OsJ_08332 Nucleoprotein TPR/MLP1 domain-containing protein, Oryza sativa

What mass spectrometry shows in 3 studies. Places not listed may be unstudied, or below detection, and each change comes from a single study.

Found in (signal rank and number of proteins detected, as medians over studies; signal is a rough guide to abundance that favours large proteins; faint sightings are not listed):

- cultured cells | no. 51 of 1900 (1 study)
- leaf | no. 1700 of 7700 (2 studies, 1500 to 1900)
- seed | no. 1800 of 6000 (1 study)